Title: TCDM_05804 Intergrin alpha chain protein in Trypanosoma cruzi

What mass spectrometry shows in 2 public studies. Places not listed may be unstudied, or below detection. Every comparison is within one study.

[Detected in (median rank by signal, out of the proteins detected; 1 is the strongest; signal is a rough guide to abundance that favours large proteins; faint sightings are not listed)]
  cultured cells (Trypanosoma cruzi with Rattus norvegicus): #1000 of 3100 (1 study)
  cultured cells: #1100 of 3400 (2 studies, 1000 to 1200)

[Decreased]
  metacyclic trypomastigotes vs epimastigotes, in Trypanosoma cruzi Sylvio X10 metacyclic trypomastigotes purified from culture vs Trypanosoma cruzi Sylvio X10 epimastigotes from axenic culture: 1.7-fold (n=4)